# Calcium-dependent protein kinase 32 (CPK32), Arabidopsis thaliana

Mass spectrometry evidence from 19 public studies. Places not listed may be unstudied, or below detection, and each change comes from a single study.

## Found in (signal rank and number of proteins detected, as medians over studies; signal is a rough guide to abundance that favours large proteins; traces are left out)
• leaf epidermis (Arabidopsis thaliana with Fusarium graminearum)	#1100 of 3600 (1 study)
• embryo	#1300 of 1900 (1 study)
• root	#2400 of 5700 (6 studies, 1900 to 3100)
• leaf epidermis	#1900 of 3700 (1 study)
• seedling	#2800 of 6300 (2 studies, 1600 to 4000)
• shoot	#3000 of 4400 (3 studies, 2300 to 3900)
• whole plant	#4000 of 7500 (2 studies, 2000 to 5900)
• seed	#4400 of 7800 (1 study)

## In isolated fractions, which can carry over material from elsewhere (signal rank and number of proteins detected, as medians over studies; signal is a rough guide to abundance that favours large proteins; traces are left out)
• root, plasma membrane	#300 of 4800 (1 study)
• cultured cells, clathrin-coated vesicles	#380 of 3400 (1 study)
• leaf, membranes	#270 of 1500 (1 study)

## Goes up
• 72 h white light vs 0 h (etiolated) [whole seedlings of Arabidopsis thaliana Col-0 grown 3 days in the dark]: 2.8-fold (n=3)
• 96 h white light vs 0 h (etiolated) [whole seedlings of Arabidopsis thaliana Col-0 grown 3 days in the dark]: 2.7-fold (n=3)

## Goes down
• var1-1 mutant vs wild type, under cold stress at 12 °C [whole Arabidopsis thaliana plants]: 1.6-fold (n=3)

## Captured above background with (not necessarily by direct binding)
• CASP1-TurboID vs cytosolic TurboID [streptavidin pull-downs from roots of Arabidopsis thaliana seedlings fed biotin]: quantified only in CASP1-TurboID (n=3)